Lipoprotein (PA14_46520) in Pseudomonas aeruginosa

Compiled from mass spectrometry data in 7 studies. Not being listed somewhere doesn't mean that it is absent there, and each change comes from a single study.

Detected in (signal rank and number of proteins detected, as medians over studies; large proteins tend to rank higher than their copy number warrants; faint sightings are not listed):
- cultured cells — rank 700 of 2600 (6 studies, 320 to 1200)

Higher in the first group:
- Pseudomonas aeruginosa PA14 liquid cultures | 10 h vs 1 h of growth | 1.7× (n=4)

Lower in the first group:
- Pseudomonas aeruginosa PA14 cells grown in metal-replete chemically defined medium | 10 µM calprotectin vs untreated | 2.1× (n=5)
- Pseudomonas aeruginosa UCBPP-PA14 cells in MOPS minimal medium | nutrient-replete growth vs 48 h nitrogen starvation | 2.6× (n=4)
- Pseudomonas aeruginosa PA14 liquid cultures | 3 h vs 1 h of growth | 1.7× (n=4)